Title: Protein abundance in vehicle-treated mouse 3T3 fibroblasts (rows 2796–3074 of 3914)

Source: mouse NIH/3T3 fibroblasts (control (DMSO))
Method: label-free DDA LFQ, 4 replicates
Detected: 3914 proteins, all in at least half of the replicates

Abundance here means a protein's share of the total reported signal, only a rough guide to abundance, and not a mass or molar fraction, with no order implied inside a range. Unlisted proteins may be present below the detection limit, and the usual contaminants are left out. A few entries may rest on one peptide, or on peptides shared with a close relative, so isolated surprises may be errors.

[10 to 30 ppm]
{"Gene": "Aak1", "Accession": "Q3UHJ0", "Protein": "AP2-associated protein kinase 1"}
{"Gene": "Abhd11", "Accession": "Q8K4F5", "Protein": "sn-1-specific diacylglycerol lipase ABHD11"}
{"Gene": "Acad8", "Accession": "Q9D7B6", "Protein": "Isobutyryl-CoA dehydrogenase, mitochondrial"}
{"Gene": "Acsf2", "Accession": "Q8VCW8", "Protein": "Medium-chain acyl-CoA ligase ACSF2, mitochondrial"}
{"Gene": "Adnp", "Accession": "Q9Z103", "Protein": "Activity-dependent neuroprotector homeobox protein"}
{"Gene": "Afg3l1", "Accession": "Q920A7", "Protein": "Mitochondrial inner membrane m-AAA protease component AFG3L1"}
{"Gene": "Ahctf1", "Accession": "Q8CJF7", "Protein": "Protein ELYS"}
{"Gene": "Aida", "Accession": "Q8C4Q6", "Protein": "Axin interactor, dorsalization-associated protein"}
{"Gene": "Aldh16a1", "Accession": "Q571I9", "Protein": "Aldehyde dehydrogenase family 16 member A1"}
{"Gene": "Aldh6a1", "Accession": "Q9EQ20", "Protein": "Methylmalonate-semialdehyde/malonate-semialdehyde dehydrogenase [acylating], mitochondrial"}
{"Gene": "Alkbh5", "Accession": "Q3TSG4", "Protein": "RNA demethylase ALKBH5"}
{"Gene": "Ampd2", "Accession": "Q9DBT5", "Protein": "AMP deaminase 2"}
{"Gene": "Ankle2", "Accession": "Q6P1H6", "Protein": "Ankyrin repeat and LEM domain-containing protein 2"}
{"Gene": "Ankmy2", "Accession": "Q3TPE9", "Protein": "Ankyrin repeat and MYND domain-containing protein 2"}
{"Gene": "Ankrd46", "Accession": "Q8BTZ5", "Protein": "Ankyrin repeat domain-containing protein 46"}
{"Gene": "Ap3s1", "Accession": "Q9DCR2", "Protein": "AP-3 complex subunit sigma-1"}
{"Gene": "Arhgap35", "Accession": "Q91YM2", "Protein": "Rho GTPase-activating protein 35"}
{"Gene": "Arhgef40", "Accession": "Q3UPH7", "Protein": "Rho guanine nucleotide exchange factor 40"}
{"Gene": "Arid1a", "Accession": "A2BH40", "Protein": "AT-rich interactive domain-containing protein 1A"}
{"Gene": "Arl2bp", "Accession": "Q9D385", "Protein": "ADP-ribosylation factor-like protein 2-binding protein"}
{"Gene": "Arln", "Accession": "Q99M08", "Protein": "Sarcoplasmic/endoplasmic reticulum calcium ATPase regulator ARLN"}
{"Gene": "Arpc1a", "Accession": "Q9R0Q6", "Protein": "Actin-related protein 2/3 complex subunit 1A"}
{"Gene": "Arsb", "Accession": "P50429", "Protein": "Arylsulfatase B"}
{"Gene": "Ascc3", "Accession": "E9PZJ8", "Protein": "Activating signal cointegrator 1 complex subunit 3"}
{"Gene": "Asf1a", "Accession": "Q9CQE6", "Protein": "Histone chaperone ASF1A"}
{"Gene": "Asrgl1", "Accession": "Q8C0M9", "Protein": "Isoaspartyl peptidase/L-asparaginase"}
{"Gene": "Atp7a", "Accession": "Q64430", "Protein": "Copper-transporting ATPase 1"}
{"Gene": "Babam1", "Accession": "Q3UI43", "Protein": "BRISC and BRCA1-A complex member 1"}
{"Gene": "Bag1", "Accession": "Q60739", "Protein": "BAG family molecular chaperone regulator 1"}
{"Gene": "Bcap29", "Accession": "Q61334", "Protein": "B-cell receptor-associated protein 29"}
{"Gene": "Bckdk", "Accession": "O55028", "Protein": "Branched-chain alpha-ketoacid dehydrogenase kinase"}
{"Gene": "Bola1", "Accession": "Q9D8S9", "Protein": "BolA-like protein 1"}
{"Gene": "Carnmt1", "Accession": "Q80UY1", "Protein": "Carnosine N-methyltransferase"}
{"Gene": "Cbr2", "Accession": "P08074", "Protein": "Carbonyl reductase [NADPH] 2"}
{"Gene": "Ccar2", "Accession": "Q8VDP4", "Protein": "Cell cycle and apoptosis regulator protein 2"}
{"Gene": "Ccdc88a", "Accession": "Q5SNZ0", "Protein": "Girdin"}
{"Gene": "Cdc16", "Accession": "Q8R349", "Protein": "Cell division cycle protein 16 homolog"}
{"Gene": "Cdc26", "Accession": "Q99JP4", "Protein": "Anaphase-promoting complex subunit CDC26"}
{"Gene": "Cdc40", "Accession": "Q9DC48", "Protein": "Pre-mRNA-processing factor 17"}
{"Gene": "Cdc42ep1", "Accession": "Q91W92", "Protein": "Cdc42 effector protein 1"}
{"Gene": "Cdk18/Cdk17", "Accession": "Q04899", "Protein": "Cyclin-dependent kinase 18"}
{"Gene": "Cdk5", "Accession": "P49615", "Protein": "Cyclin-dependent kinase 5"}
{"Gene": "Cers2", "Accession": "Q924Z4", "Protein": "Ceramide synthase 2"}
{"Gene": "Cetn2/Cetn4/Cetn1", "Accession": "Q9R1K9", "Protein": "Centrin-2"}
{"Gene": "Chaf1a", "Accession": "Q9QWF0", "Protein": "Chromatin assembly factor 1 subunit A"}
{"Gene": "Chchd4", "Accession": "Q8VEA4", "Protein": "Mitochondrial intermembrane space import and assembly protein 40"}
{"Gene": "Chkb", "Accession": "O55229", "Protein": "Choline/ethanolamine kinase"}
{"Gene": "Chmp1a", "Accession": "Q921W0", "Protein": "Charged multivesicular body protein 1a"}
{"Gene": "Chmp6", "Accession": "P0C0A3", "Protein": "Charged multivesicular body protein 6"}
{"Gene": "Cks1b", "Accession": "P61025", "Protein": "Cyclin-dependent kinases regulatory subunit 1"}
{"Gene": "Clcc1", "Accession": "Q99LI2", "Protein": "Chloride channel CLIC-like protein 1"}
{"Gene": "Cmss1", "Accession": "Q9CZT6", "Protein": "Protein CMSS1"}
{"Gene": "Cnot10", "Accession": "Q8BH15", "Protein": "CCR4-NOT transcription complex subunit 10"}
{"Gene": "Coil", "Accession": "Q5SU73", "Protein": "Coilin"}
{"Gene": "Commd8", "Accession": "Q9CZG3", "Protein": "COMM domain-containing protein 8"}
{"Gene": "Commd9", "Accession": "Q8K2Q0", "Protein": "COMM domain-containing protein 9"}
{"Gene": "Comtd1", "Accession": "Q8BIG7", "Protein": "Catechol O-methyltransferase domain-containing protein 1"}
{"Gene": "Cr1l", "Accession": "Q64735", "Protein": "Complement component receptor 1-like protein"}
{"Gene": "Ctdp1", "Accession": "Q7TSG2", "Protein": "RNA polymerase II subunit A C-terminal domain phosphatase"}
{"Gene": "Cttnbp2nl", "Accession": "Q99LJ0", "Protein": "CTTNBP2 N-terminal-like protein"}
{"Gene": "Cwc27", "Accession": "Q3TKY6", "Protein": "Spliceosome-associated protein CWC27 homolog"}
{"Gene": "Dap", "Accession": "Q91XC8", "Protein": "Death-associated protein 1"}
{"Gene": "Dctn3", "Accession": "Q9Z0Y1", "Protein": "Dynactin subunit 3"}
{"Gene": "Dctn5", "Accession": "Q9QZB9", "Protein": "Dynactin subunit 5"}
{"Gene": "Dennd10", "Accession": "Q9D8N2", "Protein": "DENN domain-containing protein 10"}
{"Gene": "Dhcr7", "Accession": "O88455", "Protein": "7-dehydrocholesterol reductase"}
{"Gene": "Diaph2", "Accession": "O70566", "Protein": "Protein diaphanous homolog 2"}
{"Gene": "Dnaaf10", "Accession": "Q8BGF3", "Protein": "Dynein axonemal assembly factor 10"}
{"Gene": "Dnaaf5", "Accession": "B9EJR8", "Protein": "Dynein axonemal assembly factor 5"}
{"Gene": "Dnajc25", "Accession": "A2ALW5", "Protein": "DnaJ homolog subfamily C member 25"}
{"Gene": "Dph5", "Accession": "Q9CWQ0", "Protein": "Diphthine methyl ester synthase"}
{"Gene": "Dus3l", "Accession": "Q91XI1", "Protein": "tRNA-dihydrouridine(47) synthase [NAD(P)(+)]-like"}
{"Gene": "Dvl2/Dvl3/Dvl1", "Accession": "Q60838", "Protein": "Segment polarity protein dishevelled homolog DVL-2"}
{"Gene": "Ecm1", "Accession": "Q61508", "Protein": "Extracellular matrix protein 1"}
{"Gene": "Ehbp1l1", "Accession": "Q99MS7", "Protein": "EH domain-binding protein 1-like protein 1"}
{"Gene": "Eif4e2", "Accession": "Q8BMB3", "Protein": "Eukaryotic translation initiation factor 4E type 2"}
{"Gene": "Exoc1", "Accession": "Q8R3S6", "Protein": "Exocyst complex component 1"}
{"Gene": "Exoc2", "Accession": "Q9D4H1", "Protein": "Exocyst complex component 2"}
{"Gene": "Exoc3", "Accession": "Q6KAR6", "Protein": "Exocyst complex component 3"}
{"Gene": "Exoc8", "Accession": "Q6PGF7", "Protein": "Exocyst complex component 8"}
{"Gene": "Exosc4", "Accession": "Q921I9", "Protein": "Exosome complex component RRP41"}
{"Gene": "Exosc8", "Accession": "Q9D753", "Protein": "Exosome complex component RRP43"}
{"Gene": "Exosc9", "Accession": "Q9JHI7", "Protein": "Exosome complex component RRP45"}
{"Gene": "Fam3c", "Accession": "Q91VU0", "Protein": "Protein FAM3C"}
{"Gene": "Fbxo30", "Accession": "Q8BJL1", "Protein": "F-box only protein 30"}
{"Gene": "Fbxo6", "Accession": "Q9QZN4", "Protein": "F-box only protein 6"}
{"Gene": "Fer/Fes", "Accession": "P70451", "Protein": "Tyrosine-protein kinase Fer"}
{"Gene": "Fkbp15", "Accession": "Q6P9Q6", "Protein": "FK506-binding protein 15"}
{"Gene": "Fkbp5", "Accession": "Q64378", "Protein": "Peptidyl-prolyl cis-trans isomerase FKBP5"}
{"Gene": "Flot1", "Accession": "O08917", "Protein": "Flotillin-1"}
{"Gene": "Frmd4a", "Accession": "Q8BIE6", "Protein": "FERM domain-containing protein 4A"}
{"Gene": "FRRS1", "Accession": "Q8K385", "Protein": "Ferric-chelate reductase 1"}
{"Gene": "Fryl", "Accession": "F8VQ05", "Protein": "FRY like transcription coactivator"}
{"Gene": "Gak", "Accession": "Q99KY4", "Protein": "Cyclin-G-associated kinase"}
{"Gene": "Gcdh", "Accession": "Q60759", "Protein": "Glutaryl-CoA dehydrogenase, mitochondrial"}
{"Gene": "Gins2", "Accession": "Q9D600", "Protein": "DNA replication complex GINS protein PSF2"}
{"Gene": "Gins4", "Accession": "Q99LZ3", "Protein": "DNA replication complex GINS protein SLD5"}
{"Gene": "Gipc1", "Accession": "Q9Z0G0", "Protein": "PDZ domain-containing protein GIPC1"}
{"Gene": "Gmppa", "Accession": "Q922H4", "Protein": "Mannose-1-phosphate guanylyltransferase regulatory subunit alpha"}
{"Gene": "Gmppb", "Accession": "Q8BTZ7", "Protein": "Mannose-1-phosphate guanylyltransferase catalytic subunit beta"}
{"Gene": "Gng10", "Accession": "Q9CXP8", "Protein": "Guanine nucleotide-binding protein G(I)/G(S)/G(O) subunit gamma-10"}
{"Gene": "Golt1b", "Accession": "Q9CR60", "Protein": "Vesicle transport protein GOT1B"}
{"Gene": "Gosr2", "Accession": "O35166", "Protein": "Golgi SNAP receptor complex member 2"}
{"Gene": "Gpaa1", "Accession": "Q9WTK3", "Protein": "GPI-anchor transamidase component GPAA1"}
{"Gene": "Grk2/Grk3", "Accession": "Q99MK8", "Protein": "Beta-adrenergic receptor kinase 1"}
{"Gene": "Grn", "Accession": "P28798", "Protein": "Progranulin"}
{"Gene": "Gsk3a", "Accession": "Q2NL51", "Protein": "Glycogen synthase kinase-3 alpha"}
{"Gene": "Gtf2b", "Accession": "P62915", "Protein": "Transcription initiation factor IIB"}
{"Gene": "Gtf2e2", "Accession": "Q9D902", "Protein": "General transcription factor IIE subunit 2"}
{"Gene": "Guf1", "Accession": "Q8C3X4", "Protein": "Translation factor Guf1, mitochondrial"}
{"Gene": "Gyg1", "Accession": "Q9R062", "Protein": "Glycogenin-1"}
{"Gene": "Hagh", "Accession": "Q99KB8", "Protein": "Hydroxyacylglutathione hydrolase, mitochondrial"}
{"Gene": "Hs2st1", "Accession": "Q8R3H7", "Protein": "Heparan sulfate 2-O-sulfotransferase 1"}
{"Gene": "Hsbp1", "Accession": "Q9CQZ1", "Protein": "Heat shock factor-binding protein 1"}
{"Gene": "Ier3ip1", "Accession": "Q9CR20", "Protein": "Immediate early response 3-interacting protein 1"}
{"Gene": "Imp4", "Accession": "Q8VHZ7", "Protein": "U3 small nucleolar ribonucleoprotein protein IMP4"}
{"Gene": "Impact", "Accession": "O55091", "Protein": "Protein IMPACT"}
{"Gene": "Ints1", "Accession": "Q6P4S8", "Protein": "Integrator complex subunit 1"}
{"Gene": "Ints4", "Accession": "Q8CIM8", "Protein": "Integrator complex subunit 4"}
{"Gene": "Irgm1", "Accession": "Q60766", "Protein": "Immunity-related GTPase family M protein 1"}
{"Gene": "Isy1", "Accession": "Q69ZQ2", "Protein": "Pre-mRNA-splicing factor ISY1 homolog"}
{"Gene": "Kdm1a", "Accession": "Q6ZQ88", "Protein": "Lysine-specific histone demethylase 1A"}
{"Gene": "Kpna1", "Accession": "Q60960", "Protein": "Importin subunit alpha-5"}
{"Gene": "Kri1", "Accession": "Q8VDQ9", "Protein": "Protein KRI1 homolog"}
{"Gene": "L2hgdh", "Accession": "Q91YP0", "Protein": "L-2-hydroxyglutarate dehydrogenase, mitochondrial"}
{"Gene": "Lancl1", "Accession": "O89112", "Protein": "Glutathione S-transferase LANCL1"}
{"Gene": "Lbh", "Accession": "Q9CX60", "Protein": "Protein LBH"}
{"Gene": "Ldah", "Accession": "Q8BVA5", "Protein": "Lipid droplet-associated hydrolase"}
{"Gene": "Lgmn", "Accession": "O89017", "Protein": "Legumain"}
{"Gene": "Llgl1", "Accession": "Q80Y17", "Protein": "Lethal(2) giant larvae protein homolog 1"}
{"Gene": "Lrch3", "Accession": "Q8BVU0", "Protein": "DISP complex protein LRCH3"}
{"Gene": "Lrrc8c/Lrrc8e", "Accession": "Q8R502", "Protein": "Volume-regulated anion channel subunit LRRC8C"}
{"Gene": "Luzp1", "Accession": "Q8R4U7", "Protein": "Leucine zipper protein 1"}
{"Gene": "Map4k5", "Accession": "Q8BPM2", "Protein": "Mitogen-activated protein kinase kinase kinase kinase 5"}
{"Gene": "Mapk9", "Accession": "Q9WTU6", "Protein": "Mitogen-activated protein kinase 9"}
{"Gene": "Marchf5", "Accession": "Q3KNM2", "Protein": "E3 ubiquitin-protein ligase MARCHF5"}
{"Gene": "Mdp1", "Accession": "Q9D967", "Protein": "Magnesium-dependent phosphatase 1"}
{"Gene": "Mettl1", "Accession": "Q9Z120", "Protein": "tRNA (guanine-N(7)-)-methyltransferase"}
{"Gene": "Mettl16", "Accession": "Q9CQG2", "Protein": "RNA N(6)-adenosine-methyltransferase METTL16"}
{"Gene": "Mfsd10", "Accession": "Q9D2V8", "Protein": "Major facilitator superfamily domain-containing protein 10"}
{"Gene": "Mindy1", "Accession": "Q76LS9", "Protein": "Ubiquitin carboxyl-terminal hydrolase MINDY-1"}
{"Gene": "Minpp1", "Accession": "Q9Z2L6", "Protein": "Multiple inositol polyphosphate phosphatase 1"}
{"Gene": "Morf4l1", "Accession": "P60762", "Protein": "Mortality factor 4-like protein 1"}
{"Gene": "Mpi", "Accession": "Q924M7", "Protein": "Mannose-6-phosphate isomerase"}
{"Gene": "Mpv17", "Accession": "P19258", "Protein": "Mitochondrial inner membrane protein Mpv17"}
{"Gene": "Mrpl14", "Accession": "Q9D1I6", "Protein": "Large ribosomal subunit protein uL14m"}
{"Gene": "Mrpl18", "Accession": "Q9CQL5", "Protein": "Large ribosomal subunit protein uL18m"}
{"Gene": "Mrpl21", "Accession": "Q9D1N9", "Protein": "Large ribosomal subunit protein bL21m"}
{"Gene": "Mrpl45", "Accession": "Q9D0Q7", "Protein": "Large ribosomal subunit protein mL45"}
{"Gene": "Mrpl50", "Accession": "Q8VDT9", "Protein": "Large ribosomal subunit protein mL50"}
{"Gene": "Mrpl53", "Accession": "Q9D1H8", "Protein": "Large ribosomal subunit protein mL53"}
{"Gene": "Mrpl9", "Accession": "Q99N94", "Protein": "Large ribosomal subunit protein bL9m"}
{"Gene": "Mrps28", "Accession": "Q9CY16", "Protein": "Small ribosomal subunit protein bS1m"}
{"Gene": "Mrps34", "Accession": "Q9JIK9", "Protein": "Small ribosomal subunit protein mS34"}
{"Gene": "Mrps5", "Accession": "Q99N87", "Protein": "Small ribosomal subunit protein uS5m"}
{"Gene": "Mvb12a", "Accession": "Q78HU3", "Protein": "Multivesicular body subunit 12A"}
{"Gene": "Naalad2", "Accession": "Q9CZR2", "Protein": "N-acetylated-alpha-linked acidic dipeptidase 2"}
{"Gene": "Nagk", "Accession": "Q9QZ08", "Protein": "N-acetyl-D-glucosamine kinase"}
{"Gene": "Nanp", "Accession": "Q9CPT3", "Protein": "N-acylneuraminate-9-phosphatase"}
{"Gene": "Ncbp3", "Accession": "Q8BZR9", "Protein": "Nuclear cap-binding protein subunit 3"}
{"Gene": "Nck2", "Accession": "O55033", "Protein": "Cytoplasmic protein NCK2"}
{"Gene": "Ndufaf2", "Accession": "Q59J78", "Protein": "NADH dehydrogenase [ubiquinone] 1 alpha subcomplex assembly factor 2"}
{"Gene": "Ndufb10", "Accession": "Q9DCS9", "Protein": "NADH dehydrogenase [ubiquinone] 1 beta subcomplex subunit 10"}
{"Gene": "Ndufb5", "Accession": "Q9CQH3", "Protein": "NADH dehydrogenase [ubiquinone] 1 beta subcomplex subunit 5, mitochondrial"}
{"Gene": "Ndufs2", "Accession": "Q91WD5", "Protein": "NADH dehydrogenase [ubiquinone] iron-sulfur protein 2, mitochondrial"}
{"Gene": "Ndufs7", "Accession": "Q9DC70", "Protein": "NADH dehydrogenase [ubiquinone] iron-sulfur protein 7, mitochondrial"}
{"Gene": "Necap2", "Accession": "Q9D1J1", "Protein": "Adaptin ear-binding coat-associated protein 2"}
{"Gene": "Nek9", "Accession": "Q8K1R7", "Protein": "Serine/threonine-protein kinase Nek9"}
{"Gene": "Nelfa", "Accession": "Q8BG30", "Protein": "Negative elongation factor A"}
{"Gene": "Nelfe", "Accession": "P19426", "Protein": "Negative elongation factor E"}
{"Gene": "Nipsnap2", "Accession": "O55126", "Protein": "Protein NipSnap homolog 2"}
{"Gene": "Nsa2", "Accession": "Q9CR47", "Protein": "Ribosome biogenesis protein NSA2 homolog"}
{"Gene": "Nup107", "Accession": "Q8BH74", "Protein": "Nuclear pore complex protein Nup107"}
{"Gene": "Nup35", "Accession": "Q8R4R6", "Protein": "Nucleoporin NUP35"}
{"Gene": "Nup58", "Accession": "Q8R332", "Protein": "Nucleoporin p58/p45"}
{"Gene": "Nup88", "Accession": "Q8CEC0", "Protein": "Nuclear pore complex protein Nup88"}
{"Gene": "Osbpl11", "Accession": "Q8CI95", "Protein": "Oxysterol-binding protein-related protein 11"}
{"Gene": "Otud7b/Otud7a", "Accession": "B2RUR8", "Protein": "OTU domain-containing protein 7B"}
{"Gene": "Oxa1l", "Accession": "Q8BGA9", "Protein": "Mitochondrial inner membrane protein OXA1L"}
{"Gene": "Paip1", "Accession": "Q8VE62", "Protein": "Polyadenylate-binding protein-interacting protein 1"}
{"Gene": "Pam16", "Accession": "Q9CQV1", "Protein": "Mitochondrial import inner membrane translocase subunit TIM16"}
{"Gene": "Parl", "Accession": "Q5XJY4", "Protein": "Presenilin-associated rhomboid-like protein, mitochondrial"}
{"Gene": "Parvb", "Accession": "Q9ES46", "Protein": "Beta-parvin"}
{"Gene": "Pcdhgc3", "Accession": "Q91XX1", "Protein": "Protocadherin gamma-A4"}
{"Gene": "Pcid2", "Accession": "Q8BFV2", "Protein": "PCI domain-containing protein 2"}
{"Gene": "Pdcl", "Accession": "Q9DBX2", "Protein": "Phosducin-like protein"}
{"Gene": "Pgm3", "Accession": "Q9CYR6", "Protein": "Phosphoacetylglucosamine mutase"}
{"Gene": "Pgs1", "Accession": "Q8BHF7", "Protein": "CDP-diacylglycerol--glycerol-3-phosphate 3-phosphatidyltransferase, mitochondrial"}
{"Gene": "Phldb1", "Accession": "Q6PDH0", "Protein": "Pleckstrin homology-like domain family B member 1"}
{"Gene": "Pigt", "Accession": "Q8BXQ2", "Protein": "GPI-anchor transamidase component PIGT"}
{"Gene": "Pih1d1", "Accession": "Q9CQJ2", "Protein": "PIH1 domain-containing protein 1"}
{"Gene": "Pik3r4", "Accession": "Q8VD65", "Protein": "Phosphoinositide 3-kinase regulatory subunit 4"}
{"Gene": "Plcg1", "Accession": "Q62077", "Protein": "1-phosphatidylinositol 4,5-bisphosphate phosphodiesterase gamma-1"}
{"Gene": "Plekho2", "Accession": "Q8K124", "Protein": "Pleckstrin homology domain-containing family O member 2"}
{"Gene": "Plin2", "Accession": "P43883", "Protein": "Perilipin-2"}
{"Gene": "Plpp1", "Accession": "Q61469", "Protein": "Phospholipid phosphatase 1"}
{"Gene": "Pno1", "Accession": "Q9CPS7", "Protein": "RNA-binding protein PNO1"}
{"Gene": "Poglut1", "Accession": "Q8BYB9", "Protein": "Protein O-glucosyltransferase 1"}
{"Gene": "Polrmt", "Accession": "Q8BKF1", "Protein": "DNA-directed RNA polymerase, mitochondrial"}
{"Gene": "Ppp1r8", "Accession": "Q8R3G1", "Protein": "Nuclear inhibitor of protein phosphatase 1"}
{"Gene": "Prpf38a", "Accession": "Q4FK66", "Protein": "Pre-mRNA-splicing factor 38A"}
{"Gene": "Prrx1/Prrx2", "Accession": "P63013", "Protein": "Paired mesoderm homeobox protein 1"}
{"Gene": "Prune2", "Accession": "Q52KR3", "Protein": "Protein prune homolog 2"}
{"Gene": "Psmf1", "Accession": "Q8BHL8", "Protein": "Proteasome inhibitor PI31 subunit"}
{"Gene": "Psmg2", "Accession": "Q9EST4", "Protein": "Proteasome assembly chaperone 2"}
{"Gene": "Ptbp2", "Accession": "Q91Z31", "Protein": "Polypyrimidine tract-binding protein 2"}
{"Gene": "Ptp4a2/Ptp4a1", "Accession": "O70274", "Protein": "Protein tyrosine phosphatase type IVA 2"}
{"Gene": "Pttg1ip", "Accession": "Q8R143", "Protein": "Pituitary tumor-transforming gene 1 protein-interacting protein"}
{"Gene": "Pus1", "Accession": "Q9WU56", "Protein": "Pseudouridylate synthase 1 homolog"}
{"Gene": "Q3TQI7", "Accession": "Q3TQI7", "Protein": "Splicing factor C9orf78 homolog"}
{"Gene": "Rab23", "Accession": "P35288", "Protein": "Ras-related protein Rab-23"}
{"Gene": "Rab3gap2", "Accession": "Q8BMG7", "Protein": "Rab3 GTPase-activating protein non-catalytic subunit"}
{"Gene": "Ranbp9", "Accession": "P69566", "Protein": "Ran-binding protein 9"}
{"Gene": "Rbfox2/Rbfox1", "Accession": "Q8BP71", "Protein": "RNA binding protein fox-1 homolog 2"}
{"Gene": "Rbm27", "Accession": "Q5SFM8", "Protein": "RNA-binding protein 27"}
{"Gene": "Rbm42", "Accession": "Q91V81", "Protein": "RNA-binding protein 42"}
{"Gene": "Rbm5", "Accession": "Q91YE7", "Protein": "RNA-binding protein 5"}
{"Gene": "Rdh11", "Accession": "Q9QYF1", "Protein": "Retinol dehydrogenase 11"}
{"Gene": "Rela", "Accession": "Q04207", "Protein": "Transcription factor p65"}
{"Gene": "Rgs10", "Accession": "Q9CQE5", "Protein": "Regulator of G-protein signaling 10"}
{"Gene": "Rida", "Accession": "P52760", "Protein": "2-iminobutanoate/2-iminopropanoate deaminase"}
{"Gene": "Rif1", "Accession": "Q6PR54", "Protein": "Telomere-associated protein RIF1"}
{"Gene": "Riok1", "Accession": "Q922Q2", "Protein": "Serine/threonine-protein kinase RIO1"}
{"Gene": "Rnaseh2c", "Accession": "Q9CQ18", "Protein": "Ribonuclease H2 subunit C"}
{"Gene": "Rnf114", "Accession": "Q9ET26", "Protein": "E3 ubiquitin-protein ligase RNF114"}
{"Gene": "Rnf13", "Accession": "O54965", "Protein": "E3 ubiquitin-protein ligase RNF13"}
{"Gene": "Rpe", "Accession": "Q8VEE0", "Protein": "Ribulose-phosphate 3-epimerase"}
{"Gene": "Rras", "Accession": "P10833", "Protein": "Ras-related protein R-Ras"}
{"Gene": "Rrp15", "Accession": "Q9CYX7", "Protein": "RRP15-like protein"}
{"Gene": "Safb2", "Accession": "Q80YR5", "Protein": "Scaffold attachment factor B2"}
{"Gene": "Scaf8", "Accession": "Q6DID3", "Protein": "SR-related and CTD-associated factor 8"}
{"Gene": "Sdad1", "Accession": "Q80UZ2", "Protein": "Protein SDA1 homolog"}
{"Gene": "Sdf2l1", "Accession": "Q9ESP1", "Protein": "Stromal cell-derived factor 2-like protein 1"}
{"Gene": "Sec24a", "Accession": "Q3U2P1", "Protein": "Protein transport protein Sec24A"}
{"Gene": "Sestd1", "Accession": "Q80UK0", "Protein": "SEC14 domain and spectrin repeat-containing protein 1"}
{"Gene": "Setd3", "Accession": "Q91WC0", "Protein": "Actin-histidine N-methyltransferase"}
{"Gene": "Shc1/Shc3/Shc2", "Accession": "P98083", "Protein": "SHC-transforming protein 1"}
{"Gene": "Shoc2", "Accession": "O88520", "Protein": "Leucine-rich repeat protein SHOC-2"}
{"Gene": "Slc12a4/Slc12a6", "Accession": "Q9JIS8", "Protein": "Solute carrier family 12 member 4"}
{"Gene": "Slc25a17", "Accession": "O70579", "Protein": "Peroxisomal membrane protein PMP34"}
{"Gene": "Slc35a4", "Accession": "A0A087WQH8", "Protein": ""}
{"Gene": "Slc6a9", "Accession": "P28571", "Protein": "Sodium- and chloride-dependent glycine transporter 1"}
{"Gene": "Smad4", "Accession": "P97471", "Protein": "Mothers against decapentaplegic homolog 4"}
{"Gene": "Smarcb1", "Accession": "Q9Z0H3", "Protein": "SWI/SNF-related matrix-associated actin-dependent regulator of chromatin subfamily B member 1"}
{"Gene": "Snx17", "Accession": "Q8BVL3", "Protein": "Sorting nexin-17"}
{"Gene": "Specc1l", "Accession": "Q2KN98", "Protein": "Cytospin-A"}
{"Gene": "Srrm1", "Accession": "Q52KI8", "Protein": "Serine/arginine repetitive matrix protein 1"}
{"Gene": "Stag1", "Accession": "Q9D3E6", "Protein": "Cohesin subunit SA-1"}
{"Gene": "Steap1", "Accession": "Q9CWR7", "Protein": "STEAP1 protein"}
{"Gene": "Stx7", "Accession": "O70439", "Protein": "Syntaxin-7"}
{"Gene": "Stx8", "Accession": "O88983", "Protein": "Syntaxin-8"}
{"Gene": "Tbc1d5", "Accession": "Q80XQ2", "Protein": "TBC1 domain family member 5"}
{"Gene": "Thoc2", "Accession": "B1AZI6", "Protein": "THO complex subunit 2"}
{"Gene": "Timm8b", "Accession": "P62077", "Protein": "Mitochondrial import inner membrane translocase subunit Tim8 B"}
{"Gene": "Tmco1", "Accession": "Q921L3", "Protein": "Calcium load-activated calcium channel"}
{"Gene": "Tmed1", "Accession": "Q3V009", "Protein": "Transmembrane emp24 domain-containing protein 1"}
{"Gene": "Tmem165", "Accession": "P52875", "Protein": "Putative divalent cation/proton antiporter TMEM165"}
{"Gene": "Tmem65", "Accession": "Q4VAE3", "Protein": "Transmembrane protein 65"}
{"Gene": "Tmx4", "Accession": "Q8C0L0", "Protein": "Thioredoxin-related transmembrane protein 4"}
{"Gene": "Tom1", "Accession": "O88746", "Protein": "Target of Myb1 membrane trafficking protein"}
{"Gene": "Tp53bp1", "Accession": "P70399", "Protein": "TP53-binding protein 1"}
{"Gene": "Ttc27", "Accession": "Q8CD92", "Protein": "Tetratricopeptide repeat protein 27"}
{"Gene": "Ttc4", "Accession": "Q8R3H9", "Protein": "Tetratricopeptide repeat protein 4"}
{"Gene": "Ttc9c", "Accession": "Q810A3", "Protein": "Tetratricopeptide repeat protein 9C"}
{"Gene": "Uaca", "Accession": "Q8CGB3", "Protein": "Uveal autoantigen with coiled-coil domains and ankyrin repeats"}
{"Gene": "Ube2e1", "Accession": "P52482", "Protein": "Ubiquitin-conjugating enzyme E2 E1"}
{"Gene": "Ube2j1", "Accession": "Q9JJZ4", "Protein": "Ubiquitin-conjugating enzyme E2 J1"}
{"Gene": "Ubxn6", "Accession": "Q99PL6", "Protein": "UBX domain-containing protein 6"}
{"Gene": "Ufc1", "Accession": "Q9CR09", "Protein": "Ubiquitin-fold modifier-conjugating enzyme 1"}
{"Gene": "Vasn", "Accession": "Q9CZT5", "Protein": "Vasorin"}
{"Gene": "Vps26c", "Accession": "O35075", "Protein": "Vacuolar protein sorting-associated protein 26C"}
{"Gene": "Washc3", "Accession": "Q9CR27", "Protein": "WASH complex subunit 3"}
{"Gene": "Wdr46", "Accession": "Q9Z0H1", "Protein": "WD repeat-containing protein 46"}
{"Gene": "Wdr48", "Accession": "Q8BH57", "Protein": "WD repeat-containing protein 48"}
{"Gene": "Wdr74", "Accession": "Q8VCG3", "Protein": "WD repeat-containing protein 74"}
{"Gene": "Wrnip1", "Accession": "Q91XU0", "Protein": "ATPase WRNIP1"}
{"Gene": "Yif1b", "Accession": "Q9CX30", "Protein": "Protein YIF1B"}
{"Gene": "Zng1", "Accession": "Q8VEH6", "Protein": "Zinc-regulated GTPase metalloprotein activator 1"}
{"Gene": "Zyg11b", "Accession": "Q3UFS0", "Protein": "Protein zyg-11 homolog B"}